Title: Homo sapiens PI-PLC X domain-containing protein 1 (PLCXD1)

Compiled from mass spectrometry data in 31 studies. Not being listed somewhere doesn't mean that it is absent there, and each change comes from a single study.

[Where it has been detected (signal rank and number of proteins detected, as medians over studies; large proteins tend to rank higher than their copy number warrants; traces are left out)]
- stratum corneum: rank 1400 of 3500 (1 study)
- organotypic epidermis: rank 2000 of 6700 (1 study)
- Huh7 cells: rank 2900 of 9800 (3 studies, 2900 to 5000)
- IMR-90 cells: rank 3400 of 7500 (1 study)
- embryonic stem cells: rank 3500 of 5100 (1 study)
- induced pluripotent stem cells: rank 4800 of 7800 (5 studies, 4500 to 5100)
- HepG2 cells: rank 4600 of 7000 (2 studies, 3400 to 5700)
- transplanted colon organoids: rank 4600 of 6700 (1 study)
- iPSC-derived cardiomyocytes: rank 6900 of 11000 (1 study)

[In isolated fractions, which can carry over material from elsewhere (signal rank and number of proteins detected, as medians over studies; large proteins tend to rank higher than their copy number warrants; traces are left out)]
- NGP cells, plasma membrane: rank 1300 of 5500 (1 study)
- A549 cells, late endosomes (Homo sapiens with Influenza A virus): rank 1500 of 7200 (1 study)
- A549 cells, early endosomes (Homo sapiens with Influenza A virus): rank 2200 of 7400 (1 study)

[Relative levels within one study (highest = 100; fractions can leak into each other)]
- CAL-51 cells 100, HCC1143 cells 40, HCC1419 cells 38, MDA-MB-157 cells 38, down to HCC38 cells 25

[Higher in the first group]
- elesclomol with CuCl2 vs vehicle (DMSO), in human HT-1080 fibrosarcoma cells: 1.7x (n=3)
- iPSC 201B7 vs parental dermal fibroblasts, in human induced pluripotent stem cells 201B7 vs human dermal fibroblasts HDF1388 in culture: quantified only in iPSC (n=3)
- MYLIP knockdown vs non-targeting control, in lysosomes isolated by Lyso-IP from human K562 CRISPRi cells (total lysosomal extract): 1.4x (n=3)
- CTCF degradation by IAA (48 h) vs untreated, in human SEM B-cell acute lymphoblastic leukemia cells carrying an auxin-inducible degron on CTCF: 1.5x (n=3)
- rosiglitazone vs DMSO (8 days), in in vitro differentiated human SGBS adipocytes: 2.3x (n=3)
- 10 µM TBBPS vs DMSO (8 days), in in vitro differentiated human SGBS adipocytes: 1.8x (n=4)
- 10 µM TCBPS vs DMSO (8 days), in in vitro differentiated human SGBS adipocytes: 2x (n=4)
- abrocitinib 4 weeks vs before treatment, lesional skin, in skin tape strips from adults with moderate-to-severe atopic dermatitis, abrocitinib arm: 2.2x (n=11)
- Sertoli cell only syndrome vs obstructive azoospermia with normal spermatogenesis, in formalin-fixed paraffin-embedded testis biopsies from men with azoospermia: 2.8x (n=9)
- 100 mM ethanol for 48 h vs untreated, in human VL-17A cells (HepG2 derivative overexpressing alcohol dehydrogenase and CYP2E1): 2.4x (n=5)

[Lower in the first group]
- embryoid bodies vs iPSCs, in embryoid bodies differentiated from human hi12 iPSCs vs human hi12 induced pluripotent stem cells: 1.7x (n=3)
- embryoid body differentiation vs undifferentiated stem cells, in embryoid bodies differentiated from human H9 embryonic stem cells vs human H9 embryonic stem cells: 1.9x (n=3)
- embryoid body differentiation vs undifferentiated stem cells, in embryoid bodies differentiated from human HS980 embryonic stem cells vs human HS980 embryonic stem cells: 1.7x (n=3)
- diclofenac plus interleukin-6 vs interleukin-6 alone, in human HepG2 hepatoma cells: 2.6x (n=3)
- diclofenac vs DMSO vehicle, in human HepG2 hepatoma cells: 2.6x (n=3)
- replicative senescent vs proliferative, both ATP-supplemented, in NP-40-insoluble fraction of human IMR90 lung fibroblasts: 1.8x (n=4)
- replicative senescent vs proliferative, in total lysate of human IMR90 lung fibroblasts: quantified only in Proliferative (n=4)
- Inflachromene (5 days) vs untreated, in proliferative early-passage human IMR90 lung fibroblasts: 1.7x (n=3)
- serum starvation (0.01% FBS, 1 day) vs complete medium, in proliferative early-passage human IMR90 lung fibroblasts: 1.6x (n=3)
- Ngn2-induced neurons (18 days) vs hiPSCs, in human hiPSC-derived Ngn2-induced neurons vs human hiPSCs: 8.5x (n=2)
- day 7 of neuronal induction vs undifferentiated iPSCs, in human iPSC-derived cells carrying doxycycline-inducible NGN2, cultured feeder-free: quantified only in iPSC (n=3)
- day 14 of neuronal induction vs undifferentiated iPSCs, in human iPSC-derived cells carrying doxycycline-inducible NGN2, cultured feeder-free: quantified only in iPSC (n=3)
- day 17 of differentiation vs day 0, in human induced pluripotent stem cells differentiated into keratinocytes in culture: 2.8x (n=5)
- passage 0 vs day 17 of differentiation, in human induced pluripotent stem cells differentiated into keratinocytes in culture: quantified only in Day 17 (n=5)
- day 3 of neuronal differentiation vs undifferentiated iPSCs, in human KOLF2.1J iPSCs differentiated into neurons in culture: 6.4x (n=5)
- day 7 of neuronal differentiation vs undifferentiated iPSCs, in human KOLF2.1J iPSCs differentiated into neurons in culture: 8.9x (n=5)
- day 10 of neuronal differentiation vs undifferentiated iPSCs, in human KOLF2.1J iPSCs differentiated into neurons in culture: 5.2x (n=5)
- day 14 of neuronal differentiation vs undifferentiated iPSCs, in human KOLF2.1J iPSCs differentiated into neurons in culture: 4.8x (n=5)
- 2% DMSO vs N2B27 medium without DMSO, in human naive pluripotent stem cells differentiated in 2D culture toward trophectoderm: 1.8x

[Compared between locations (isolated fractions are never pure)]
- late vs early endosomes, infected without amphotericin B, in Homo sapiens A549 cells: 1.7x higher (n=3)